# Glycine max LOC100812819 (TFIIS N-terminal domain-containing protein)

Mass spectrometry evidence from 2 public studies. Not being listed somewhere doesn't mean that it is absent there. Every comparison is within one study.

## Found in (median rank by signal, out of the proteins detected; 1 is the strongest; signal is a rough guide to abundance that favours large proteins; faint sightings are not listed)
  root  no. 3500 of 5500 (1 study)

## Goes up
  radicles of germinating soybean seeds; 50 mM CaCl2 vs water: 3.1-fold (n=3)

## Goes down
  roots including hypocotyl of 4-day-old soybean seedlings, flooding-tolerant mutant line; flooding (2 days) vs non-flooded, in mutant line: 1.6-fold (n=3)